## Soluble cytoplasmic proteins of Corynebacterium diphtheriae grown under low iron (1 to 302 of 908)

Cells of the toxigenic Corynebacterium diphtheriae strain 1737 were grown to log phase in a defined medium with very little iron and broken by sonication. After unbroken cells were removed, the lysate was spun at high speed, and the soluble supernatant was taken as the cytoplasmic fraction. Values are each protein's percentage share of the sample, not absolute amounts.

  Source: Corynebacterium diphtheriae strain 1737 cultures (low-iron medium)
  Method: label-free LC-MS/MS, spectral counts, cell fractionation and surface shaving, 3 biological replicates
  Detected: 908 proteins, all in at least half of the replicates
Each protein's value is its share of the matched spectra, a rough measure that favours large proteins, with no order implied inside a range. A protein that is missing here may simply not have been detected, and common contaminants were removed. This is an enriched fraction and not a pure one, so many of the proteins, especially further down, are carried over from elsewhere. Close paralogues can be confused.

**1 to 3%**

| Gene | Name |
| --- | --- |
| rplL | Large ribosomal subunit protein bL12 |
| tsf | Elongation factor Ts |

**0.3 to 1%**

| Gene name | Protein |
| --- | --- |
| accBC | Biotin carboxylase |
| adhA | Alcohol dehydrogenase |
| ag84 | Cell wall synthesis protein Wag31 |
| atpA | ATP synthase subunit alpha |
| atpD | ATP synthase subunit beta |
| carB | Carbamoyl-phosphate synthase large chain |
| cat | Catalase |
| cat1 | Succinyl-CoA:Coenzyme A transferase |
| ChtA | Putative membrane protein |
| ChtC | Putative membrane protein |
| clpB | Chaperone protein ClpB |
| cobN | Putative cobalamin biosynthesis related protein |
| DIP0115 | Inos-1-P_synth domain-containing protein |
| DIP0324 | Putative secreted protein |
| DIP0371 | Putative succinate dehydrogenase |
| DIP0483 | Putative secreted protein |
| DIP0534 | Putative sugar-binding secreted protein |
| DIP0615 | Putative ABC transport system exported protein |
| DIP0659 | Putative membrane protein |
| DIP0956 | Putative peptide transport system secreted protein |
| DIP1155 | Putative stress related protein |
| DIP1394 | Coproheme decarboxylase |
| DIP1445 | DUF349 domain-containing protein |
| DIP1455 | PspA/IM30 family protein |
| DIP1890 | Cysteine synthase |
| DIP2010 | Putative surface-anchored membrane protein |
| DIP2093 | Putative Sdr-family related adhesin |
| DIP2116 | Putative membrane anchored protein |
| DIP2128 | Putative substrate-binding transport protein |
| DIP2190 | Putative polyketide synthase subunit |
| dirA | Alkyl hydroperoxide reductase C |
| dnaK | Chaperone protein DnaK |
| eno | Enolase |
| fas | Enoyl-CoA hydratase 2 |
| fba | Fructose-bisphosphate aldolase |
| ftsZ | Cell division protein FtsZ |
| fumC | Fumarate hydratase class II |
| fusA | Elongation factor G |
| gap | Glyceraldehyde-3-phosphate dehydrogenase |
| gdh | Glutamate dehydrogenase |
| glnA1 | Glutamine synthetase |
| gltA | Citrate synthase |
| glyA | Serine hydroxymethyltransferase |
| groEL1 | Chaperonin GroEL 1 |
| groEL2 | Chaperonin GroEL 2 |
| groES | Co-chaperonin GroES |
| guaB | Inosine-5'-monophosphate dehydrogenase |
| HbpA | Putative membrane protein |
| icd | Isocitrate dehydrogenase |
| infB | Translation initiation factor IF-2 |
| irp6A | Ferrisiderophore receptor Irp6A |
| lpd | Dihydrolipoyl dehydrogenase |
| odhA | 2-oxoglutarate dehydrogenase, E1 and E2 components |
| pccB1 | Propionyl CoA carboxylase beta chain 1 |
| pckG | Phosphoenolpyruvate carboxykinase [GTP] |
| pdhC | Dihydrolipoamide acetyltransferase component of pyruvate dehydrogenase complex |
| pdxS | Pyridoxal 5'-phosphate synthase subunit PdxS |
| pgk | Phosphoglycerate kinase |
| pnp | Polyribonucleotide nucleotidyltransferase |
| ppiA | Peptidyl-prolyl cis-trans isomerase |
| pyc | Pyruvate carboxylase |
| rplB | Large ribosomal subunit protein uL2 |
| rplJ | Large ribosomal subunit protein uL10 |
| rpmD | Large ribosomal subunit protein uL30 |
| rpoA | DNA-directed RNA polymerase subunit alpha |
| rpoB | DNA-directed RNA polymerase subunit beta |
| rpoC | DNA-directed RNA polymerase subunit beta' |
| rpsA | 30S ribosomal protein S1 |
| tig | Trigger factor |
| tuf | Elongation factor Tu |

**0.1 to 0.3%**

| Gene name | Protein |
| --- | --- |
| aceE | Pyruvate dehydrogenase E1 component |
| ackA | Acetate kinase |
| acn | Aconitate hydratase A |
| adk | Adenylate kinase |
| ahpD | Alkyl hydroperoxide reductase AhpD |
| argG | Argininosuccinate synthase |
| argS | Arginine--tRNA ligase |
| arsC | Arsenate reductase |
| asd | Aspartate-semialdehyde dehydrogenase |
| aspA | Aspartate ammonia-lyase |
| aspS | Aspartate--tRNA(Asp/Asn) ligase |
| atpF | ATP synthase subunit b |
| atpG | ATP synthase gamma chain |
| atpH | ATP synthase subunit delta |
| ChtB | Putative membrane protein |
| CirA | Putative membrane protein |
| clpC | ATP-dependent Clp protease ATP-binding subunit |
| clpP1 | ATP-dependent Clp protease proteolytic subunit 1 |
| clpP2 | ATP-dependent Clp protease proteolytic subunit 2 |
| csd | Cysteine desulfurase |
| dapA | 4-hydroxy-tetrahydrodipicolinate synthase |
| deaD | ATP-dependent RNA helicase DeaD |
| deoC | Deoxyribose-phosphate aldolase |
| DIP0006 | Uncharacterized protein |
| DIP0103 | Antitoxin |
| DIP0118 | Putative dehydrogenase |
| DIP0154 | Putative endopeptidase |
| DIP0169 | Putative secreted protein |
| DIP0235 | Putative fimbrial subunit |
| DIP0257 | Aminotransferase |
| DIP0260 | Nucleoid-associated protein DIP0260 |
| DIP0274 | Putative mutase |
| DIP0297 | Glutamyl-tRNA amidotransferase |
| DIP0301 | YjgF_endoribonc domain-containing protein |
| DIP0303 | Putative transcription regulator |
| DIP0372 | Putative succinate dehydrogenase iron-sulfur protein |
| DIP0383 | DUF2505 domain-containing protein |
| DIP0386 | Putative ligase |
| DIP0511 | Putative lysine biosynthesis protein |
| DIP0515 | Putative transport system secreted protein |
| DIP0519 | N-acylglucosamine-6-phosphate 2-epimerase |
| DIP0539 | Putative sugar ABC transport syste ATP-binding protein |
| DIP0581 | IMPDH domain-containing protein |
| DIP0582 | Putative iron transport system binding (Secreted) protein |
| DIP0611 | Putative ABC transport system secreted protein |
| DIP0630 | Putative methionine biosynthesis-related protein |
| DIP0651 | DUF6815 domain-containing protein |
| DIP0682 | Putative mannose-1-phosphate guanyltransferase |
| DIP0711 | DUF4288 domain-containing protein |
| DIP0719 | DUF3107 domain-containing protein |
| DIP0733 | UPF0182 protein DIP0733 |
| DIP0736 | Putative protease |
| DIP0761 | Cupin type-2 domain-containing protein |
| DIP0784 | Phosphoserine transaminase |
| DIP0786 | Peptidyl-prolyl cis-trans isomerase |
| DIP0822 | Putative cobalamin synthesis related protein |
| DIP0823 | Glutaredoxin domain-containing protein |
| DIP0856 | Putative serine protease |
| DIP0878 | ABM domain-containing protein |
| DIP0919 | Septum formation initiator family protein |
| DIP0939 | Fructose-1,6-bisphosphatase |
| DIP0989 | Putative hydrolase |
| DIP1030 | LUD_dom domain-containing protein |
| DIP1043 | YrdC-like domain-containing protein |
| DIP1057 | Putative methylmalonyl-CoA epimerase |
| DIP1062 | Putative iron-siderophore uptake system exported solute-binding component |
| DIP1064 | Putative thioredoxin-like protein |
| DIP1086 | Putative iron transport system exported solute-binding component |
| DIP1249 | tRNA (adenine(58)-N(1))-methyltransferase TrmI |
| DIP1273 | Putative methylmalonyl-CoA mutase small subunit |
| DIP1276 | Putative secreted protein |
| DIP1287 | UPF0210 protein DIP1287 |
| DIP1293 | Putative ABC transport system, ATP-binding subunit |
| DIP1294 | SUF system FeS cluster assembly SufBD core domain-containing protein |
| DIP1295 | SufBD_N domain-containing protein |
| DIP1341 | Putative metallopeptidase |
| DIP1363 | Putative isomerase |
| DIP1399 | DUF3710 domain-containing protein |
| DIP1435 | Putative carbohydrate carrier protein (PTS system) |
| DIP1546 | DivIVA domain-containing protein |
| DIP1552 | Alpha-1,4 glucan phosphorylase |
| DIP1614 | Rv2175c_C domain-containing protein |
| DIP1631 | Fe-S_biosyn domain-containing protein |
| DIP1660 | UPF0337 protein DIP1660 |
| DIP1664 | Nudix hydrolase domain-containing protein |
| DIP1679 | zf-RING_7 domain-containing protein |
| DIP1782 | Putative RNA-associated protein |
| DIP1796 | Putative ribose/galactose isomerase |
| DIP1798 | Aminopeptidase N |
| DIP1984 | Septicolysin |
| DIP2007 | Rhodanese domain-containing protein |
| DIP2014 | Putative membrane-anchored protein |
| DIP2032 | Putative protease |
| DIP2036 | Putative membrane protein |
| DIP2037 | Putative peptidase |
| DIP2056 | Putative ferredoxin/ferredoxin-NADP reductase |
| DIP2058 | Putative purine phosphoribosyltransferase |
| DIP2060 | Putative membrane protein |
| DIP2062 | Putative surface anchored protein |
| DIP2115 | Putative aldehyde dehydrogenase |
| DIP2130 | Putative phosphoribosylformylglycinamidine synthase |
| DIP2162 | Putative ABC transport system, solute-binding protein |
| DIP2189 | Putative polyketide synthase |
| DIP2194 | Putative secreted antigen |
| DIP2209 | Type I-E CRISPR-associated protein Cas7/Cse4/CasC |
| DIP2266 | Lsr2 family protein |
| DIP2276 | UspA domain-containing protein |
| DIP2282 | PspA/IM30 family protein |
| DIP2284 | Putative thioredoxin |
| DIP2303 | Putative DNA protection during starvation protein |
| DIP2329 | Conserved integral membrane protein |
| DIP2331 | Putative aldehyde dehydrogenase |
| DIP2334 | Putative dihydroxyacetone kinase sununit |
| DIP2335 | Putative dihydroxyacetone kinase sununit |
| dnaJ1 | Chaperone protein DnaJ 1 |
| dtxR | Diphtheria toxin repressor |
| efp | Elongation factor P |
| engA | GTPase Der |
| etfB | Electron transfer flavoprotein beta-subunit |
| ettA | Energy-dependent translational throttle protein EttA |
| fdxA | Ferredoxin |
| folD | Bifunctional protein FolD |
| frr | Ribosome-recycling factor |
| ftsH | ATP-dependent zinc metalloprotease FtsH |
| gatA | Glutamyl-tRNA(Gln) amidotransferase subunit A |
| gatB | Aspartyl/glutamyl-tRNA(Asn/Gln) amidotransferase subunit B |
| glmS | Glutamine--fructose-6-phosphate aminotransferase [isomerizing] |
| glpD | Putative glycerol-3-phosphate dehydrogenase |
| glpK | Glycerol kinase |
| gltX | Glutamate--tRNA ligase |
| glyS | Glycine--tRNA ligase |
| gmk | Guanylate kinase |
| gnd | 6-phosphogluconate dehydrogenase, decarboxylating |
| gpmA | 2,3-bisphosphoglycerate-dependent phosphoglycerate mutase |
| greA | Transcription elongation factor GreA |
| grpE | Protein GrpE |
| guaA | GMP synthase [glutamine-hydrolyzing] |
| gyrA | DNA gyrase subunit A |
| hemC | Porphobilinogen deaminase |
| hmuT | Iron-related transport system receptor protein |
| hpf | Ribosome hibernation promoting factor |
| ileS | Isoleucine--tRNA ligase |
| infA | Translation initiation factor IF-1 |
| infC | Translation initiation factor IF-3 |
| ispG | 4-hydroxy-3-methylbut-2-en-1-yl diphosphate synthase (flavodoxin) |
| lpdA | Dihydrolipoamide dehydrogenase |
| lysC | Aspartokinase |
| lysU | Lysine--tRNA ligase |
| mdh | Malate dehydrogenase |
| menB | 1,4-dihydroxy-2-naphthoyl-CoA synthase |
| mihF | Integration host factor |
| mshB | 1D-myo-inositol 2-acetamido-2-deoxy-alpha-D-glucopyranoside deacetylase |
| narG | Nitrate reductase (quinone) |
| narH | Nitrate reductase beta chain |
| ndh | NADH dehydrogenase |
| ndk | Nucleoside diphosphate kinase |
| nrdE | Ribonucleoside-diphosphate reductase |
| odhI | Oxoglutarate dehydrogenase inhibitor |
| parB | Putative chromosome partitioning protein |
| pepA | Probable cytosol aminopeptidase |
| pgi | Glucose-6-phosphate isomerase |
| ppa | Inorganic pyrophosphatase |
| ppgK | Polyphosphate glucokinase |
| prfA | Peptide chain release factor 1 |
| proS | Proline--tRNA ligase |
| prsA | Ribose-phosphate pyrophosphokinase |
| pta | Phosphate acetyltransferase |
| ptsI | Phosphoenolpyruvate-protein phosphotransferase |
| purA | Adenylosuccinate synthetase |
| purB | Adenylosuccinate lyase |
| purH | Bifunctional purine biosynthesis protein PurH |
| purM | Phosphoribosylformylglycinamidine cyclo-ligase |
| pyk | Pyruvate kinase |
| pyrB | Aspartate carbamoyltransferase catalytic subunit |
| pyrC | Dihydroorotase |
| rbfA | Ribosome-binding factor A |
| rho | Transcription termination factor Rho |
| rnj | Ribonuclease J |
| rplC | Large ribosomal subunit protein uL3 |
| rplD | Large ribosomal subunit protein uL4 |
| rplE | Large ribosomal subunit protein uL5 |
| rplF | Large ribosomal subunit protein uL6 |
| rplI | Large ribosomal subunit protein bL9 |
| rplK | Large ribosomal subunit protein uL11 |
| rplO | Large ribosomal subunit protein uL15 |
| rplQ | Large ribosomal subunit protein bL17 |
| rplT | Large ribosomal subunit protein bL20 |
| rplV | Large ribosomal subunit protein uL22 |
| rplX | Large ribosomal subunit protein uL24 |
| rpmA | Large ribosomal subunit protein bL27 |
| rpmB | Large ribosomal subunit protein bL28 |
| rpmC | Large ribosomal subunit protein uL29 |
| rpsB | Small ribosomal subunit protein uS2 |
| rpsC | Small ribosomal subunit protein uS3 |
| rpsD | Small ribosomal subunit protein uS4 |
| rpsE | Small ribosomal subunit protein uS5 |
| rpsF | Small ribosomal subunit protein bS6 |
| rpsG | Small ribosomal subunit protein uS7 |
| rpsH | Small ribosomal subunit protein uS8 |
| rpsI | 30S ribosomal protein S9 |
| rpsJ | Small ribosomal subunit protein uS10 |
| rpsM | Small ribosomal subunit protein uS13 |
| rpsP | Small ribosomal subunit protein bS16 |
| rpsQ | Small ribosomal subunit protein uS17 |
| rpsR | Small ribosomal subunit protein bS18 |
| rpsS | Small ribosomal subunit protein uS19 |
| sbm | Putative methylmalonyl-CoA mutase large subunit |
| secA1 | Protein translocase subunit SecA 1 |
| serS | Serine--tRNA ligase |
| sodA | Superoxide dismutase [Mn] |
| sseA | Sulfurtransferase |
| tal | Transaldolase |
| thiC | Phosphomethylpyrimidine synthase |
| thrA | Homoserine dehydrogenase |
| thrC | Threonine synthase |
| thrS | Threonine--tRNA ligase |
| tkt | Transketolase |
| topA | DNA topoisomerase 1 |
| tpiA | Triosephosphate isomerase |
| tpx | Thiol peroxidase |
| trxB | Thioredoxin reductase |
| upp | Uracil phosphoribosyltransferase |
| valS | Valine--tRNA ligase |
| ychF | Ribosome-binding ATPase YchF |

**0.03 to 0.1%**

| Gene name | Protein |
| --- | --- |
| argF | Ornithine carbamoyltransferase |
| csp1 | Putative secreted antigen |
| DIP1915 | Ferric nitrobindin-like protein |
| glgB | 1,4-alpha-glucan branching enzyme GlgB |
| ilvD | Dihydroxy-acid dehydratase |
| nusG | Transcription termination/antitermination protein NusG |

The most abundant proteins are translation factors EF-Tu and EF-Ts, ribosomal protein bL12, glyceraldehyde-3-phosphate dehydrogenase, the chaperones DnaK and GroEL, and the peroxidase AhpC. Several membrane-anchored iron-uptake proteins, such as ChtA, ChtC, HbpA and Irp6A, are also detected, which suggests this is a crude fraction with some membrane material carried over.